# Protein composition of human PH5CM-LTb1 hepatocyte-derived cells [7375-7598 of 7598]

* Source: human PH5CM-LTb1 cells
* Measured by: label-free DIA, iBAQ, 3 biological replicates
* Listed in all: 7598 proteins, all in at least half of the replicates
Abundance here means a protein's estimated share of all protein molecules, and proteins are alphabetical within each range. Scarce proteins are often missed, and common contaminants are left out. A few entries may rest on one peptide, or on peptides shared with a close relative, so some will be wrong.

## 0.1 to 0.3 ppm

| Gene | Description |
| --- | --- |
| ADCK5 | Uncharacterized aarF domain-containing protein kinase 5 |
| ANK3 | Ankyrin-3 |
| ANKK1 | Ankyrin repeat and protein kinase domain-containing protein 1 |
| AOX1 | Aldehyde oxidase |
| ATP7A | Copper-transporting ATPase 1 |
| BCOR | BCL-6 corepressor |
| BCORL1 | BCL-6 corepressor-like protein 1 |
| BMP1 | Bone morphogenetic protein 1 |
| BNC2 | Zinc finger protein basonuclin-2 |
| BNIP3 | BCL2/adenovirus E1B 19 kDa protein-interacting protein 3 |
| CCDC28A | Coiled-coil domain-containing protein 28A |
| CDH13 | Cadherin-13 |
| CFAP54 | Cilia- and flagella-associated protein 54 |
| CRPPA | D-ribitol-5-phosphate cytidylyltransferase |
| DUS1L | tRNA-dihydrouridine(16/17) synthase [NAD(P)(+)]-like |
| FAAP100 | Fanconi anemia core complex-associated protein 100 |
| FAM234B | Protein FAM234B |
| FAM83B | Protein FAM83B |
| FAM98C | Protein FAM98C |
| FGFR4 | Fibroblast growth factor receptor 4 |
| GARRE1 | Granule associated Rac and RHOG effector protein 1 |
| GAS6 | Growth arrest-specific protein 6 |
| GLI3 | Transcriptional activator GLI3 |
| GPATCH2 | G patch domain-containing protein 2 |
| HIVEP2 | Transcription factor HIVEP2 |
| INPP4B | Inositol polyphosphate 4-phosphatase type II |
| IPMK | Inositol polyphosphate multikinase |
| KBTBD4 | Kelch repeat and BTB domain-containing protein 4 |
| KIAA1549 | UPF0606 protein KIAA1549 |
| KIF1A | Kinesin-like protein KIF1A |
| LACC1 | Purine nucleoside phosphorylase LACC1 |
| LOXL1 | Lysyl oxidase homolog 1 |
| MAP2K5 | Dual specificity mitogen-activated protein kinase kinase 5 |
| MDFIC | MyoD family inhibitor domain-containing protein |
| MIS18BP1 | Mis18-binding protein 1 |
| MMRN2 | Multimerin-2 |
| MTCL3 | Microtubule cross-linking factor 3 |
| MTHFR | Methylenetetrahydrofolate reductase (NADPH) |
| MYSM1 | Deubiquitinase MYSM1 |
| NBEAL1 | Neurobeachin-like protein 1 |
| NUAK2 | NUAK family SNF1-like kinase 2 |
| PHKA1 | Phosphorylase b kinase regulatory subunit alpha, skeletal muscle isoform |
| PPIP5K1 | Inositol hexakisphosphate and diphosphoinositol-pentakisphosphate kinase 1 |
| PRAG1 | Inactive tyrosine-protein kinase PRAG1 |
| Q6ZSV7 | Putative uncharacterized protein FLJ45177 |
| RAB17 | Ras-related protein Rab-17 |
| RCHY1 | RING finger and CHY zinc finger domain-containing protein 1 |
| RGPD5 | RANBP2-like and GRIP domain-containing protein 5/6 |
| RLF | Zinc finger protein Rlf |
| SEL1L3 | Protein sel-1 homolog 3 |
| SENP5 | Sentrin-specific protease 5 |
| SLIT2 | Slit homolog 2 protein |
| SLPI | Antileukoproteinase |
| SMCR8 | Guanine nucleotide exchange protein SMCR8 |
| SORCS3 | VPS10 domain-containing receptor SorCS3 |
| ST3GAL6 | Type 2 lactosamine alpha-2,3-sialyltransferase |
| STARD3 | StAR-related lipid transfer protein 3 |
| STK11 | Serine/threonine-protein kinase STK11 |
| TENT2 | Poly(A) RNA polymerase GLD2 |
| TSPYL4 | Testis-specific Y-encoded-like protein 4 |
| TTC7A | Tetratricopeptide repeat protein 7A |
| UBN2 | Ubinuclein-2 |
| ZBTB38 | Zinc finger and BTB domain-containing protein 38 |
| ZFP69B | Zinc finger protein 69 homolog B |
| ZNF277 | Zinc finger protein 277 |
| ZNF320 | Zinc finger protein 320 |
| ZNF646 | Zinc finger protein 646 |
| ZNF655 | Zinc finger protein 655 |
| ZNF883 | Zinc finger protein 883 |

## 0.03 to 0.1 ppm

| Gene name | Protein name |
| --- | --- |
| ABHD15 | Protein ABHD15 |
| ALMS1 | Centrosome-associated protein ALMS1 |
| ANKRD33B | Ankyrin repeat domain-containing protein 33B |
| ARHGAP32 | Rho GTPase-activating protein 32 |
| ARHGEF5 | Rho guanine nucleotide exchange factor 5 |
| ASPM | Abnormal spindle-like microcephaly-associated protein |
| ATXN7 | Ataxin-7 |
| BICRA | BRD4-interacting chromatin-remodeling complex-associated protein |
| BLTP2 | Bridge-like lipid transfer protein family member 2 |
| BMPR2 | Bone morphogenetic protein receptor type-2 |
| C1RL | Complement C1r subcomponent-like protein |
| CAPN8 | Calpain-8 |
| CASZ1 | Zinc finger protein castor homolog 1 |
| CCDC18 | Coiled-coil domain-containing protein 18 |
| CCDC88C | Protein Daple |
| CEMIP | Cell migration-inducing and hyaluronan-binding protein |
| CENPL | Centromere protein L |
| CEP152 | Centrosomal protein of 152 kDa |
| CHD6 | Chromodomain-helicase-DNA-binding protein 6 |
| CLEC16A | Protein CLEC16A |
| CLOCK | Circadian locomoter output cycles protein kaput |
| DCHS2 | Protocadherin-23 |
| DCLK2 | Serine/threonine-protein kinase DCLK2 |
| DDX60 | Probable ATP-dependent RNA helicase DDX60 |
| DENND11 | DENN domain-containing protein 11 |
| DENND4B | DENN domain-containing protein 4B |
| DENND5B | DENN domain-containing protein 5B |
| DEUP1 | Deuterosome assembly protein 1 |
| DGKD | Diacylglycerol kinase delta |
| DIXDC1 | Dixin |
| DNAAF2 | Protein kintoun |
| DNAH1 | Dynein axonemal heavy chain 1 |
| DSE | Dermatan-sulfate epimerase |
| DYNC2H1 | Cytoplasmic dynein 2 heavy chain 1 |
| FAM171A1 | Protein FAM171A1 |
| FAM219B | Protein FAM219B |
| FAM89B | Leucine repeat adapter protein 25 |
| FBLN2 | Fibulin-2 |
| FBXW8 | F-box/WD repeat-containing protein 8 |
| GALNT6 | Polypeptide N-acetylgalactosaminyltransferase 6 |
| GMCL1 | Germ cell-less protein-like 1 |
| GNA14 | Guanine nucleotide-binding protein subunit alpha-14 |
| GRAMD2B | GRAM domain-containing protein 2B |
| H2AX | Histone H2AX |
| HIVEP1 | Zinc finger protein 40 |
| HROB | Homologous recombination OB-fold protein |
| ITPKC | Inositol-trisphosphate 3-kinase C |
| ITPR1 | Inositol 1,4,5-trisphosphate-gated calcium channel ITPR1 |
| KIAA0825 | Uncharacterized protein KIAA0825 |
| KIF28P | Kinesin-like protein KIF28P |
| KMT2C | Histone-lysine N-methyltransferase 2C |
| LIN37 | Protein lin-37 homolog |
| LMF1 | Lipase maturation factor 1 |
| MAP3K1 | Mitogen-activated protein kinase kinase kinase 1 |
| MAU2 | MAU2 chromatid cohesion factor homolog |
| MCC | Colorectal mutant cancer protein |
| MPP7 | MAGUK p55 subfamily member 7 |
| MUS81 | Structure-specific endonuclease subunit MUS81 |
| NBEAL2 | Neurobeachin-like protein 2 |
| NEU3 | Sialidase-3 |
| NHSL1 | NHS-like protein 1 |
| NID2 | Nidogen-2 |
| NIN | Ninein |
| NPR3 | Atrial natriuretic peptide receptor 3 |
| NRDE2 | Nuclear exosome regulator NRDE2 |
| NRG1 | Pro-neuregulin-1, membrane-bound isoform |
| NSD1 | Histone-lysine N-methyltransferase, H3 lysine-36 specific |
| NUDT18 | 8-oxo-dGDP phosphatase NUDT18 |
| OBSCN | Obscurin |
| OSBPL1A | Oxysterol-binding protein-related protein 1 |
| PCDH9 | Protocadherin-9 |
| PHLPP1 | PH domain leucine-rich repeat-containing protein phosphatase 1 |
| PIP5K1C | Phosphatidylinositol 4-phosphate 5-kinase type-1 gamma |
| PRDM15 | PR domain zinc finger protein 15 |
| PRICKLE3 | Prickle planar cell polarity protein 3 |
| PTK2B | Protein-tyrosine kinase 2-beta |
| PTPRS | Receptor-type tyrosine-protein phosphatase S |
| RALGAPA2 | Ral GTPase-activating protein subunit alpha-2 |
| RFX7 | DNA-binding protein RFX7 |
| RGPD1 | RANBP2-like and GRIP domain-containing protein 1 |
| SCAPER | S phase cyclin A-associated protein in the endoplasmic reticulum |
| SETD1B | Histone-lysine N-methyltransferase SETD1B |
| SH3BP5 | SH3 domain-binding protein 5 |
| SIAH2 | E3 ubiquitin-protein ligase SIAH2 |
| SLC19A2 | Thiamine transporter 1 |
| SLC35A1 | CMP-sialic acid transporter |
| SLC43A1 | Large neutral amino acids transporter small subunit 3 |
| SLC66A2 | Solute carrier family 66 member 2 |
| SLC9A1 | Sodium/hydrogen exchanger 1 |
| SNX29 | Sorting nexin-29 |
| SP6 | Transcription factor Sp6 |
| SPTB | Spectrin beta chain, erythrocytic |
| SS18L1 | Calcium-responsive transactivator |
| ST18 | Suppression of tumorigenicity 18 protein |
| STAG3 | Cohesin subunit SA-3 |
| SVEP1 | Sushi, von Willebrand factor type A, EGF and pentraxin domain-containing protein 1 |
| TANC2 | Protein TANC2 |
| TBC1D12 | TBC1 domain family member 12 |
| TEP1 | Telomerase protein component 1 |
| TFPI2 | Tissue factor pathway inhibitor 2 |
| TMCO4 | Transmembrane and coiled-coil domain-containing protein 4 |
| TMEM181 | Transmembrane protein 181 |
| TRAK2 | Trafficking kinesin-binding protein 2 |
| TTC21B | Tetratricopeptide repeat protein 21B |
| TTC8 | Tetratricopeptide repeat protein 8 |
| TTN | Titin |
| UBE3B | Ubiquitin-protein ligase E3B |
| USP30 | Ubiquitin carboxyl-terminal hydrolase 30 |
| USP43 | Ubiquitin carboxyl-terminal hydrolase 43 |
| VPS13B | Intermembrane lipid transfer protein VPS13B |
| WDFY3 | WD repeat and FYVE domain-containing protein 3 |
| WDR7 | WD repeat-containing protein 7 |
| WNK2 | Serine/threonine-protein kinase WNK2 |
| ZBED4 | Zinc finger BED domain-containing protein 4 |
| ZC3H12A | Endoribonuclease ZC3H12A |
| ZFYVE26 | Zinc finger FYVE domain-containing protein 26 |
| ZNF121 | Zinc finger protein 121 |
| ZNF131 | Zinc finger protein 131 |
| ZNF239 | Zinc finger protein 239 |
| ZNF266 | Zinc finger protein 266 |
| ZNF891 | Zinc finger protein 891 |

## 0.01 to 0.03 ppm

| Gene | Protein name |
| --- | --- |
| ABCA3 | Phospholipid-transporting ATPase ABCA3 |
| APBA2 | Amyloid-beta A4 precursor protein-binding family A member 2 |
| BDP1 | Transcription factor TFIIIB component B'' homolog |
| BTK | Tyrosine-protein kinase BTK |
| CNNM1 | Metal transporter CNNM1 |
| CSPP1 | Centrosome and spindle pole-associated protein 1 |
| CYP2A7 | Cytochrome P450 2A7 |
| DDX60L | Probable ATP-dependent RNA helicase DDX60-like |
| GNPTAB | N-acetylglucosamine-1-phosphotransferase subunits alpha/beta |
| IQSEC2 | IQ motif and SEC7 domain-containing protein 2 |
| KDM2B | Lysine-specific demethylase 2B |
| L3MBTL3 | Lethal(3)malignant brain tumor-like protein 3 |
| MMRN1 | Multimerin-1 |
| NOTCH3 | Neurogenic locus notch homolog protein 3 |
| PANX1 | Pannexin-1 |
| PCDHGA5 | Protocadherin gamma-A5 |
| PPRC1 | Peroxisome proliferator-activated receptor gamma coactivator-related protein 1 |
| PRICKLE2 | Prickle-like protein 2 |
| PRKCE | Protein kinase C epsilon type |
| RBL2 | Retinoblastoma-like protein 2 |
| REST | RE1-silencing transcription factor |
| SKI | Ski oncogene |
| SPEG | Striated muscle preferentially expressed protein kinase |
| TRAF4 | TNF receptor-associated factor 4 |
| TRIM60 | Tripartite motif-containing protein 60 |
| ZBTB17 | Zinc finger and BTB domain-containing protein 17 |
| ZEB1 | Zinc finger E-box-binding homeobox 1 |

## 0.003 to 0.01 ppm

| Symbol | Protein |
| --- | --- |
| C1orf21 | Uncharacterized protein C1orf21 |
| DAGLA | Diacylglycerol lipase-alpha |
| DOCK2 | Dedicator of cytokinesis protein 2 |
| FMN1 | Formin-1 |
| PLXNC1 | Plexin-C1 |
| RUSC2 | AP-4 complex accessory subunit RUSC2 |

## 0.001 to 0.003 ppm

| Gene | Name |
| --- | --- |
| LRRC10 | Leucine-rich repeat-containing protein 10 |